# Pcbd1 (Pterin-4-alpha-carbinolamine dehydratase) in Rattus norvegicus

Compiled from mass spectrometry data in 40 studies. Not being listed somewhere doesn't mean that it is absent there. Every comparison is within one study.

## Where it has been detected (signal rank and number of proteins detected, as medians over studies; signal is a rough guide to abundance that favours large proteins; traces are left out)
  kidney — rank 140 of 4000 (6 studies, 120 to 230)
  INS-1 832/13 cells — rank 250 of 3200 (1 study)
  liver — rank 280 of 3000 (14 studies, middle half 130 to 390)
  kidney tubules — rank 540 of 5900 (1 study)
  PC12 cells — rank 450 of 2900 (2 studies, 290 to 610)
  cultured neuronal cells — rank 770 of 6300 (1 study)
  INS-1 cells — rank 840 of 5000 (1 study)
  spinal cord — rank 1100 of 4900 (3 studies, 950 to 1400)
  glomerulus — rank 1200 of 6200 (1 study)
  primary hepatocytes — rank 860 of 2200 (1 study)
  brain — rank 1600 of 5500 (2 studies, 1500 to 1800)
  lung — rank 2000 of 5100 (3 studies, 1400 to 2100)
  right ventricle — rank 2100 of 5300 (1 study)
  right atrium — rank 2300 of 5700 (1 study)
  INS-1E cells — rank 2400 of 6300 (2 studies, 580 to 4200)
  neurointermediate lobe of pituitary — rank 2700 of 7800 (1 study)
  frontal cortex — rank 2200 of 4800 (1 study)
  left ventricle — rank 2400 of 5400 (1 study)
  cardiomyocytes — rank 2100 of 4000 (1 study)
  medial amygdala — rank 2400 of 4500 (1 study)
  left atrium — rank 2600 of 5600 (1 study)
  testis — rank 2400 of 4200 (2 studies, 1800 to 3100)
  hippocampus — rank 3400 of 5600 (2 studies, 1800 to 5000)
  trigeminal ganglion — rank 3300 of 4800 (1 study)

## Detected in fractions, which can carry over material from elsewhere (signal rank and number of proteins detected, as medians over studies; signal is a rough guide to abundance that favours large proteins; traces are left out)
  outer renal cortex, depleted of abundant proteins — rank 260 of 1500 (1 study)
  juxtamedullary renal cortex, depleted of abundant proteins — rank 260 of 1500 (1 study)
  liver, microsomes — rank 1200 of 5400 (1 study)
  INS-1E cells, cytoplasm — rank 1800 of 6800 (1 study)

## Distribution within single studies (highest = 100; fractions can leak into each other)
  liver 100, kidney 46, lung 2, heart 1, down to brain 1
  kidney 100, lung 5, skeletal muscle 3, testis 3
  fractions of INS-1E cells: cytoplasm 100, whole 25, membranes 8, nucleus 7

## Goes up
  ZSF1 obese HFpEF vs WKY control — liver of rats — 1.6-fold (n=5)

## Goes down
  Tbx18 transduction vs GFP transduction — neonatal rat ventricular myocytes in culture — 1.5-fold (n=5)

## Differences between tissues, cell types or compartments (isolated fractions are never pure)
  brain vs liver — Rattus norvegicus — 30-fold lower (n=3)
  cytoplasm vs total lysate — Rattus norvegicus INS-1E cells — 2.7-fold higher (n=3)
  membrane fraction vs total lysate — Rattus norvegicus INS-1E cells — 3.3-fold lower (n=3)
  nucleus vs total lysate — Rattus norvegicus INS-1E cells — 3.5-fold lower (n=3)
  kidney vs lung — Rattus norvegicus — 31-fold higher (n=8, technical repeats)
  kidney vs liver — Rattus norvegicus — 1.6-fold lower (n=3)
  tubules vs glomeruli, after ex vivo perifusion — Rattus norvegicus — 3.4-fold higher (n=3)
  liver vs brain — Rattus norvegicus — 110-fold higher (n=8, technical repeats)
  lung vs kidney — Rattus norvegicus — 22-fold lower (n=4)
  leg muscle vs kidney — Rattus norvegicus — 32-fold lower (n=4)
  testis vs liver, both fresh frozen — Rattus norvegicus — 93-fold lower (n=4)
  testis vs kidney — Rattus norvegicus — 35-fold lower (n=4)